# Carbonic anhydrase (ca5a), Danio rerio [A0A8M2BAF5]

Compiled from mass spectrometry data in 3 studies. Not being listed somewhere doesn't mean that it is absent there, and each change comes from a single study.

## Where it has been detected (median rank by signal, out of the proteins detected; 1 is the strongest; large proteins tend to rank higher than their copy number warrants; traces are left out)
- PAC2 cells: #1800 of 6400 (1 study)
- liver: #1700 of 5200 (1 study)
- larval trunk: #3900 of 5700 (1 study)